Title: Protein abundance in untreated human HCT116 colorectal carcinoma cells (rows 1–338 of 4063)

HCT116 is a human colorectal carcinoma cell line. Here the cells were grown under standard conditions and left untreated for 48 h, serving as the control for a drug-response experiment. Whole-cell lysates were analysed by label-free proteomics.

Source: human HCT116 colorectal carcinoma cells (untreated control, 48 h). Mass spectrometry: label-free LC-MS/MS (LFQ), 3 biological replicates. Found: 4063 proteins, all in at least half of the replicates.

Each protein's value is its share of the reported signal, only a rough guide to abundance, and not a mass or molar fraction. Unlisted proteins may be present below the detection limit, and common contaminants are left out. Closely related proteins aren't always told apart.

- Actin, cytoplasmic 2 (ACTG1) — 34000 ppm
- Heat shock protein HSP 90-beta (HSP90AB1) — 26000 ppm
- Histone H2A type 1-J (H2AC14/H2AC12/H2AJ/…) — 18000 ppm
- Alpha-enolase (ENO1) — 17000 ppm
- Glyceraldehyde-3-phosphate dehydrogenase (GAPDH) — 17000 ppm
- 60 kDa heat shock protein, mitochondrial (HSPD1) — 14000 ppm
- Histone H2B type 1-M (H2BC14) — 14000 ppm
- Elongation factor 1-alpha 1 (EEF1A1/EEF1A1P5) — 13000 ppm
- Tubulin beta-4B chain (TUBB4B) — 12000 ppm
- Pyruvate kinase PKM (PKM) — 12000 ppm
- Heat shock cognate 71 kDa protein (HSPA8) — 9500 ppm
- Elongation factor 2 (EEF2) — 9300 ppm
- Annexin A2 (ANXA2/ANXA2P2) — 9100 ppm
- Heat shock protein HSP 90-alpha (HSP90AA1) — 8500 ppm
- Histone H4 (H4C1) — 8400 ppm
- Tubulin alpha-1B chain (TUBA1B) — 8300 ppm
- Peptidyl-prolyl cis-trans isomerase A (PPIA) — 7700 ppm
- Nucleophosmin (NPM1) — 7400 ppm
- Keratin, type I cytoskeletal 18 (KRT18) — 6900 ppm
- Peroxiredoxin-1 (PRDX1) — 6800 ppm
- Myosin-9 (MYH9) — 6500 ppm
- Histone H2AX (H2AX/H2AC1) — 6500 ppm
- Ezrin (EZR) — 6400 ppm
- L-lactate dehydrogenase B chain (LDHB) — 6200 ppm
- Fructose-bisphosphate aldolase A (ALDOA) — 6000 ppm
- Triosephosphate isomerase (TPI1) — 5800 ppm
- 14-3-3 protein zeta/delta (YWHAZ) — 5700 ppm
- Fatty acid synthase (FASN) — 5600 ppm
- L-lactate dehydrogenase A chain (LDHA) — 5300 ppm
- Histone H3.3 (H3-3A/H3C1/H3-4/…) — 5300 ppm
- Prelamin-A/C (LMNA) — 5000 ppm
- Annexin A1 (ANXA1) — 4700 ppm
- Nucleolin (NCL) — 4600 ppm
- Endoplasmic reticulum chaperone BiP (HSPA5) — 4400 ppm
- Glutathione S-transferase P (GSTP1) — 4200 ppm
- T-complex protein 1 subunit beta (CCT2) — 4100 ppm
- Phosphoglycerate kinase 1 (PGK1) — 4100 ppm
- Nucleoside diphosphate kinase B (NME2) — 4100 ppm
- Malate dehydrogenase, mitochondrial (MDH2) — 4000 ppm
- Cofilin-1 (CFL1) — 4000 ppm
- Protein disulfide-isomerase (P4HB) — 3900 ppm
- Plectin (PLEC) — 3500 ppm
- Stress-70 protein, mitochondrial (HSPA9) — 3500 ppm
- Endoplasmin (HSP90B1) — 3400 ppm
- ATP synthase F(1) complex subunit beta, mitochondrial (ATP5F1B) — 3300 ppm
- Tubulin beta chain (TUBB) — 3200 ppm
- Histone H1.4 (H1-4) — 3200 ppm
- T-complex protein 1 subunit gamma (CCT3) — 3100 ppm
- T-complex protein 1 subunit theta (CCT8) — 3100 ppm
- Creatine kinase B-type (CKB) — 3000 ppm
- Profilin-1 (PFN1) — 2900 ppm
- Heterogeneous nuclear ribonucleoproteins A2/B1 (HNRNPA2B1) — 2900 ppm
- T-complex protein 1 subunit epsilon (CCT5) — 2800 ppm
- Transketolase (TKT) — 2800 ppm
- 10 kDa heat shock protein, mitochondrial (HSPE1) — 2800 ppm
- Heterogeneous nuclear ribonucleoprotein K (HNRNPK) — 2800 ppm
- ATP synthase F(1) complex subunit alpha, mitochondrial (ATP5F1A) — 2800 ppm
- Alpha-actinin-4 (ACTN4) — 2700 ppm
- X-ray repair cross-complementing protein 6 (XRCC6) — 2700 ppm
- Stress-induced-phosphoprotein 1 (STIP1) — 2700 ppm
- Thioredoxin (TXN) — 2600 ppm
- Heat shock 70 kDa protein 1B (HSPA1B/HSPA1A) — 2600 ppm
- T-complex protein 1 subunit delta (CCT4) — 2600 ppm
- Small ribosomal subunit protein uS2 (RPSA) — 2600 ppm
- X-ray repair cross-complementing protein 5 (XRCC5) — 2500 ppm
- Protein disulfide-isomerase A3 (PDIA3) — 2500 ppm
- Heterogeneous nuclear ribonucleoprotein U (HNRNPU) — 2500 ppm
- Large ribosomal subunit protein P2 (RPLP2) — 2400 ppm
- Eukaryotic initiation factor 4A-I (EIF4A1) — 2400 ppm
- 116 kDa U5 small nuclear ribonucleoprotein component (EFTUD2) — 2400 ppm
- Heterogeneous nuclear ribonucleoproteins C1/C2 (HNRNPC) — 2300 ppm
- Neuroblast differentiation-associated protein AHNAK (AHNAK) — 2300 ppm
- T-complex protein 1 subunit alpha (TCP1) — 2300 ppm
- 14-3-3 protein epsilon (YWHAE) — 2300 ppm
- Importin subunit beta-1 (KPNB1) — 2300 ppm
- Glucose-6-phosphate isomerase (GPI) — 2200 ppm
- Eukaryotic translation initiation factor 5A-1 (EIF5A/EIF5AL1) — 2200 ppm
- Heterogeneous nuclear ribonucleoprotein A1 (HNRNPA1/HNRNPA1L2) — 2200 ppm
- High mobility group protein B1 (HMGB1/HMGB1P1) — 2200 ppm
- Heterogeneous nuclear ribonucleoprotein Q (SYNCRIP) — 2100 ppm
- Heterogeneous nuclear ribonucleoprotein M (HNRNPM) — 2100 ppm
- T-complex protein 1 subunit zeta (CCT6A) — 2100 ppm
- Tropomyosin alpha-3 chain (TPM3) — 2000 ppm
- Ubiquitin-like modifier-activating enzyme 1 (UBA1) — 2000 ppm
- Large ribosomal subunit protein uL4 (RPL4) — 2000 ppm
- Leucine-rich PPR motif-containing protein, mitochondrial (LRPPRC) — 1900 ppm
- Heat shock protein beta-1 (HSPB1) — 1900 ppm
- Peroxiredoxin-2 (PRDX2) — 1900 ppm
- Protein S100-A6 (S100A6) — 1900 ppm
- Galectin-1 (LGALS1) — 1900 ppm
- Annexin A5 (ANXA5) — 1900 ppm
- A-kinase anchor protein 12 (AKAP12) — 1900 ppm
- Inosine-5'-monophosphate dehydrogenase 2 (IMPDH2) — 1800 ppm
- Transitional endoplasmic reticulum ATPase (VCP) — 1800 ppm
- Phosphoglycerate mutase 1 (PGAM1) — 1800 ppm
- Interleukin enhancer-binding factor 3 (ILF3) — 1800 ppm
- Small ribosomal subunit protein eS1 (RPS3A) — 1800 ppm
- Exportin-2 (CSE1L) — 1800 ppm
- T-complex protein 1 subunit eta (CCT7) — 1800 ppm
- Filamin-A (FLNA) — 1700 ppm
- Perilipin-3 (PLIN3) — 1700 ppm
- Transcription intermediary factor 1-beta (TRIM28) — 1700 ppm
- Prohibitin 1 (PHB1) — 1700 ppm
- Large ribosomal subunit protein uL22 (RPL17) — 1700 ppm
- Small ribosomal subunit protein uS15 (RPS13) — 1600 ppm
- Clathrin heavy chain 1 (CLTC) — 1600 ppm
- Leucine-rich repeat-containing protein 59 (LRRC59) — 1600 ppm
- Serpin H1 (SERPINH1) — 1600 ppm
- 14-3-3 protein theta (YWHAQ) — 1500 ppm
- Cytoplasmic dynein 1 heavy chain 1 (DYNC1H1) — 1500 ppm
- Large ribosomal subunit protein uL1 (RPL10A) — 1500 ppm
- Polypyrimidine tract-binding protein 1 (PTBP1) — 1500 ppm
- Heterogeneous nuclear ribonucleoprotein A3 (HNRNPA3) — 1500 ppm
- Superoxide dismutase [Cu-Zn] (SOD1) — 1500 ppm
- Proliferation-associated protein 2G4 (PA2G4) — 1500 ppm
- Parkinson disease protein 7 (PARK7) — 1500 ppm
- Serine/threonine-protein phosphatase 2A 65 kDa regulatory subunit A alpha isoform (PPP2R1A) — 1500 ppm
- Talin-1 (TLN1) — 1500 ppm
- GTP-binding nuclear protein Ran (RAN) — 1400 ppm
- Elongation factor Tu, mitochondrial (TUFM) — 1400 ppm
- Small ribosomal subunit protein uS13 (RPS18) — 1400 ppm
- Heat shock 70 kDa protein 4 (HSPA4) — 1400 ppm
- Chloride intracellular channel protein 1 (CLIC1) — 1400 ppm
- 14-3-3 protein sigma (SFN) — 1400 ppm
- Large ribosomal subunit protein uL3 (RPL3) — 1400 ppm
- DNA-dependent protein kinase catalytic subunit (PRKDC) — 1400 ppm
- Elongation factor 1-beta (EEF1B2) — 1400 ppm
- Small ribosomal subunit protein eS4, X isoform (RPS4X) — 1400 ppm
- Calreticulin (CALR) — 1300 ppm
- Large ribosomal subunit protein uL10 (RPLP0) — 1300 ppm
- Small ribosomal subunit protein eS19 (RPS19) — 1300 ppm
- Macrophage migration inhibitory factor (MIF) — 1300 ppm
- Eukaryotic translation initiation factor 3 subunit A (EIF3A) — 1300 ppm
- ADP/ATP translocase 2 (SLC25A5) — 1300 ppm
- Phosphatidylethanolamine-binding protein 1 (PEBP1) — 1300 ppm
- Large ribosomal subunit protein P1 (RPLP1) — 1300 ppm
- Lamin-B1 (LMNB1) — 1200 ppm
- Peroxiredoxin-6 (PRDX6) — 1200 ppm
- Thioredoxin-dependent peroxide reductase, mitochondrial (PRDX3) — 1200 ppm
- Small ribosomal subunit protein eS12 (RPS12) — 1200 ppm
- Trifunctional purine biosynthetic protein adenosine-3 (GART) — 1200 ppm
- Large ribosomal subunit protein uL11 (RPL12) — 1200 ppm
- Probable ATP-dependent RNA helicase DDX5 (DDX5) — 1200 ppm
- Small ribosomal subunit protein eS7 (RPS7) — 1200 ppm
- 26S proteasome non-ATPase regulatory subunit 11 (PSMD11) — 1200 ppm
- Large ribosomal subunit protein eL8 (RPL7A) — 1200 ppm
- Serine hydroxymethyltransferase, mitochondrial (SHMT2) — 1200 ppm
- Bifunctional purine biosynthesis protein ATIC (ATIC) — 1200 ppm
- 14-3-3 protein gamma (YWHAG) — 1200 ppm
- Bifunctional phosphoribosylaminoimidazole carboxylase/phosphoribosylaminoimidazole succinocarboxamide synthetase (PAICS) — 1200 ppm
- Adenosylhomocysteinase (AHCY) — 1200 ppm
- Elongation factor 1-delta (EEF1D) — 1200 ppm
- 14-3-3 protein beta/alpha (YWHAB) — 1200 ppm
- ATP-citrate synthase (ACLY) — 1200 ppm
- ATP-dependent RNA helicase A (DHX9) — 1100 ppm
- Large ribosomal subunit protein uL14 (RPL23) — 1100 ppm
- Ubiquitin-ribosomal protein eS31 fusion protein (RPS27A) — 1100 ppm
- Large ribosomal subunit protein eL6 (RPL6) — 1100 ppm
- Polyadenylate-binding protein 1 (PABPC1/PABPC3) — 1100 ppm
- Protein disulfide-isomerase A4 (PDIA4) — 1100 ppm
- Small ribosomal subunit protein uS7 (RPS5) — 1100 ppm
- S-methyl-5'-thioadenosine phosphorylase (MTAP) — 1100 ppm
- Proliferating cell nuclear antigen (PCNA) — 1100 ppm
- C-1-tetrahydrofolate synthase, cytoplasmic (MTHFD1) — 1100 ppm
- Bifunctional glutamate/proline--tRNA ligase (EPRS1) — 1100 ppm
- Large ribosomal subunit protein uL16 (RPL10) — 1100 ppm
- Small ribosomal subunit protein uS3 (RPS3) — 1100 ppm
- Inorganic pyrophosphatase (PPA1) — 1100 ppm
- Protein SET (SET) — 1100 ppm
- Elongation factor 1-gamma (EEF1G) — 1100 ppm
- Peptidyl-prolyl cis-trans isomerase B (PPIB) — 1100 ppm
- Large ribosomal subunit protein uL2 (RPL8) — 1100 ppm
- Calcyclin-binding protein (CACYBP) — 1100 ppm
- Splicing factor, proline- and glutamine-rich (SFPQ) — 1000 ppm
- Heterogeneous nuclear ribonucleoprotein L (HNRNPL) — 1000 ppm
- Adenylyl cyclase-associated protein 1 (CAP1) — 1000 ppm
- Poly(rC)-binding protein 1 (PCBP1) — 1000 ppm
- Large ribosomal subunit protein uL18 (RPL5) — 1000 ppm
- Neutral alpha-glucosidase AB (GANAB) — 1000 ppm
- RuvB-like 1 (RUVBL1) — 1000 ppm
- Matrin-3 (MATR3) — 1000 ppm
- Heat shock protein 105 kDa (HSPH1) — 1000 ppm
- Poly [ADP-ribose] polymerase 1 (PARP1) — 1000 ppm
- Leukotriene A-4 hydrolase (LTA4H) — 990 ppm
- DNA repair nuclease/redox regulator APEX1 (APEX1) — 980 ppm
- Prohibitin-2 (PHB2) — 970 ppm
- Annexin A3 (ANXA3) — 950 ppm
- Elongation factor 1-alpha 2 (EEF1A2) — 940 ppm
- Heterogeneous nuclear ribonucleoprotein H (HNRNPH1) — 940 ppm
- Sodium/potassium-transporting ATPase subunit alpha-1 (ATP1A1) — 940 ppm
- Calnexin (CANX) — 930 ppm
- Protein disulfide-isomerase A6 (PDIA6) — 930 ppm
- 6-phosphogluconate dehydrogenase, decarboxylating (PGD) — 930 ppm
- Small ribosomal subunit protein eS17 (RPS17) — 930 ppm
- Prostaglandin E synthase 3 (PTGES3) — 910 ppm
- Hypoxia up-regulated protein 1 (HYOU1) — 910 ppm
- Acidic leucine-rich nuclear phosphoprotein 32 family member A (ANP32A) — 900 ppm
- Vinculin (VCL) — 900 ppm
- Dihydropyrimidinase-related protein 5 (DPYSL5) — 890 ppm
- Large ribosomal subunit protein uL30 (RPL7) — 890 ppm
- Small ribosomal subunit protein eS28 (RPS28) — 890 ppm
- Small ribosomal subunit protein RACK1 (RACK1) — 880 ppm
- Ras GTPase-activating-like protein IQGAP1 (IQGAP1) — 880 ppm
- Adenosine 5'-monophosphoramidase HINT1 (HINT1) — 880 ppm
- Non-selective voltage-gated ion channel VDAC1 (VDAC1) — 870 ppm
- Stalled ribosome sensor GCN1 (GCN1) — 870 ppm
- Far upstream element-binding protein 2 (KHSRP) — 870 ppm
- Small ribosomal subunit protein uS11 (RPS14) — 860 ppm
- Oxygen-dependent coproporphyrinogen-III oxidase, mitochondrial (CPOX) — 850 ppm
- Heterogeneous nuclear ribonucleoprotein R (HNRNPR) — 850 ppm
- Filamin-B (FLNB) — 840 ppm
- Heterogeneous nuclear ribonucleoprotein D0 (HNRNPD) — 830 ppm
- Large ribosomal subunit protein eL13 (RPL13) — 830 ppm
- Small ribosomal subunit protein uS5 (RPS2) — 830 ppm
- Myosin light polypeptide 6 (MYL6) — 820 ppm
- Translationally-controlled tumor protein (TPT1) — 820 ppm
- Histone H2A.V (H2AZ2/H2AZ1) — 820 ppm
- Peptidyl-prolyl cis-trans isomerase FKBP4 (FKBP4) — 800 ppm
- 26S proteasome non-ATPase regulatory subunit 2 (PSMD2) — 790 ppm
- Nucleolar RNA helicase 2 (DDX21) — 790 ppm
- Rab GDP dissociation inhibitor beta (GDI2) — 790 ppm
- Regulator of chromosome condensation (RCC1) — 790 ppm
- Cytochrome b5 type B (CYB5B) — 780 ppm
- Non-POU domain-containing octamer-binding protein (NONO) — 780 ppm
- Importin-5 (IPO5) — 770 ppm
- Nuclear mitotic apparatus protein 1 (NUMA1) — 770 ppm
- Eukaryotic translation initiation factor 2 subunit 1 (EIF2S1) — 760 ppm
- Putative heat shock protein HSP 90-beta 2 (HSP90AB2P) — 760 ppm
- Aspartate aminotransferase, mitochondrial (GOT2) — 760 ppm
- Lamin-B2 (LMNB2) — 750 ppm
- Thymosin beta-10 (TMSB10) — 740 ppm
- Small ribosomal subunit protein uS10 (RPS20) — 740 ppm
- Small ribosomal subunit protein eS8 (RPS8) — 740 ppm
- Complement component 1 Q subcomponent-binding protein, mitochondrial (C1QBP) — 740 ppm
- DNA replication licensing factor MCM4 (MCM4) — 740 ppm
- Chromobox protein homolog 3 (CBX3) — 730 ppm
- Heat shock protein 75 kDa, mitochondrial (TRAP1) — 730 ppm
- Ornithine aminotransferase, mitochondrial (OAT) — 730 ppm
- Small ribosomal subunit protein eS6 (RPS6) — 730 ppm
- ATP-dependent RNA helicase DDX3X (DDX3X/DDX3Y) — 720 ppm
- Alanine--tRNA ligase, cytoplasmic (AARS1) — 720 ppm
- D-3-phosphoglycerate dehydrogenase (PHGDH) — 720 ppm
- DNA replication licensing factor MCM7 (MCM7) — 720 ppm
- Malate dehydrogenase, cytoplasmic (MDH1) — 720 ppm
- Dolichyl-diphosphooligosaccharide--protein glycosyltransferase subunit 1 (RPN1) — 720 ppm
- Small nuclear ribonucleoprotein Sm D2 (SNRPD2) — 710 ppm
- Nuclear transport factor 2 (NUTF2) — 710 ppm
- Puromycin-sensitive aminopeptidase (NPEPPS) — 710 ppm
- Aspartate aminotransferase, cytoplasmic (GOT1) — 710 ppm
- Spectrin alpha chain, non-erythrocytic 1 (SPTAN1) — 710 ppm
- Spliceosome RNA helicase DDX39B (DDX39B) — 700 ppm
- Histone H2B type 2-E (H2BC21/H2BC11/H2BC3/…) — 690 ppm
- Small ribosomal subunit protein uS17 (RPS11) — 690 ppm
- Eukaryotic translation initiation factor 4 gamma 1 (EIF4G1) — 690 ppm
- Amino acid transporter heavy chain SLC3A2 (SLC3A2) — 690 ppm
- U5 small nuclear ribonucleoprotein 200 kDa helicase (SNRNP200) — 680 ppm
- Nucleoprotein TPR (TPR) — 680 ppm
- Annexin A6 (ANXA6) — 680 ppm
- Small ribosomal subunit protein eS25 (RPS25) — 670 ppm
- Rho GDP-dissociation inhibitor 1 (ARHGDIA) — 670 ppm
- 14-3-3 protein eta (YWHAH) — 670 ppm
- Catenin alpha-1 (CTNNA1) — 670 ppm
- Nuclear migration protein nudC (NUDC) — 670 ppm
- Ras GTPase-activating protein-binding protein 1 (G3BP1) — 670 ppm
- Microtubule-associated protein 4 (MAP4) — 670 ppm
- Transcription factor BTF3 (BTF3) — 670 ppm
- Ribosome-binding protein 1 (RRBP1) — 660 ppm
- Nuclear autoantigenic sperm protein (NASP) — 660 ppm
- MICOS complex subunit MIC60 (IMMT) — 660 ppm
- Eukaryotic translation initiation factor 3 subunit C (EIF3C/EIF3CL) — 660 ppm
- Lamina-associated polypeptide 2, isoform alpha (TMPO) — 650 ppm
- Alpha-actinin-1 (ACTN1) — 650 ppm
- Y-box-binding protein 1 (YBX1) — 640 ppm
- Obg-like ATPase 1 (OLA1) — 640 ppm
- Large ribosomal subunit protein eL18 (RPL18) — 640 ppm
- Desmoplakin (DSP) — 640 ppm
- Small ribosomal subunit protein eS10 (RPS10) — 630 ppm
- 26S proteasome regulatory subunit 4 (PSMC1) — 620 ppm
- Programmed cell death 6-interacting protein (PDCD6IP) — 620 ppm
- Peroxiredoxin-5, mitochondrial (PRDX5) — 620 ppm
- Kinesin-1 heavy chain (KIF5B) — 620 ppm
- Splicing factor 3B subunit 1 (SF3B1) — 610 ppm
- KH domain-containing, RNA-binding, signal transduction-associated protein 1 (KHDRBS1) — 610 ppm
- Serine/arginine-rich splicing factor 3 (SRSF3) — 610 ppm
- High mobility group protein B2 (HMGB2) — 610 ppm
- Fatty acid-binding protein 5 (FABP5) — 610 ppm
- 26S proteasome regulatory subunit 6B (PSMC4) — 600 ppm
- ATP-dependent RNA helicase DDX1 (DDX1) — 600 ppm
- Acetyl-CoA acetyltransferase, mitochondrial (ACAT1) — 590 ppm
- Nucleosome assembly protein 1-like 1 (NAP1L1) — 590 ppm
- Fascin (FSCN1) — 590 ppm
- Proliferation marker protein Ki-67 (MKI67) — 590 ppm
- Large ribosomal subunit protein uL6 (RPL9) — 590 ppm
- Moesin (MSN) — 590 ppm
- Heterogeneous nuclear ribonucleoprotein F (HNRNPF) — 590 ppm
- Large ribosomal subunit protein eL21 (RPL21) — 580 ppm
- Acidic leucine-rich nuclear phosphoprotein 32 family member B (ANP32B) — 570 ppm
- Small ribosomal subunit protein uS9 (RPS16) — 570 ppm
- DnaJ homolog subfamily A member 1 (DNAJA1) — 570 ppm
- Dolichyl-diphosphooligosaccharide--protein glycosyltransferase 48 kDa subunit (DDOST) — 570 ppm
- Transaldolase (TALDO1) — 570 ppm
- DNA topoisomerase 1 (TOP1) — 570 ppm
- Large ribosomal subunit protein uL23 (RPL23A) — 570 ppm
- ATP-dependent 6-phosphofructokinase, platelet type (PFKP) — 570 ppm
- Non-selective voltage-gated ion channel VDAC2 (VDAC2) — 560 ppm
- Signal recognition particle 14 kDa protein (SRP14) — 560 ppm
- Interleukin enhancer-binding factor 2 (ILF2) — 560 ppm
- Poly(rC)-binding protein 2 (PCBP2) — 560 ppm
- Multifunctional protein CAD (CAD) — 550 ppm
- 26S proteasome regulatory subunit 10B (PSMC6) — 550 ppm
- Proteasome subunit alpha type-7 (PSMA7) — 550 ppm
- Lupus La protein (SSB) — 550 ppm
- Eukaryotic initiation factor 4A-III (EIF4A3) — 550 ppm
- RuvB-like 2 (RUVBL2) — 550 ppm
- Valine--tRNA ligase (VARS1) — 540 ppm
- Eukaryotic translation initiation factor 2 subunit 3 (EIF2S3/EIF2S3B) — 540 ppm
- Staphylococcal nuclease domain-containing protein 1 (SND1) — 540 ppm
- Asparagine synthetase [glutamine-hydrolyzing] (ASNS) — 540 ppm
- Importin subunit alpha-1 (KPNA2) — 540 ppm
- Transgelin-2 (TAGLN2) — 540 ppm
- Serine/threonine-protein phosphatase PP1-alpha catalytic subunit (PPP1CA) — 540 ppm
- Ran-specific GTPase-activating protein (RANBP1) — 540 ppm
- Splicing factor 3B subunit 2 (SF3B2) — 530 ppm
- 26S proteasome non-ATPase regulatory subunit 1 (PSMD1) — 530 ppm
- Cytochrome b-c1 complex subunit 1, mitochondrial (UQCRC1) — 530 ppm
- Integrin beta-4 (ITGB4) — 530 ppm
- Serine/arginine repetitive matrix protein 2 (SRRM2) — 520 ppm
- Large ribosomal subunit protein uL5 (RPL11) — 510 ppm
- FACT complex subunit SPT16 (SUPT16H) — 510 ppm
- Histone-binding protein RBBP4 (RBBP4) — 510 ppm
- 26S proteasome regulatory subunit 6A (PSMC3) — 510 ppm
- 26S proteasome regulatory subunit 7 (PSMC2) — 510 ppm
- Proteasome subunit alpha type-2 (PSMA2) — 510 ppm
- Proteasome subunit alpha type-5 (PSMA5) — 510 ppm
- Phosphoserine aminotransferase (PSAT1) — 510 ppm
- Cullin-associated NEDD8-dissociated protein 1 (CAND1) — 510 ppm
- D-dopachrome decarboxylase (DDT/DDTL) — 500 ppm
- Spectrin beta chain, non-erythrocytic 1 (SPTBN1) — 500 ppm

Glycolytic enzymes, chaperones, histones and cytoskeletal proteins dominate. The epithelial keratin KRT18 ranks high, consistent with the colon epithelial origin of the line.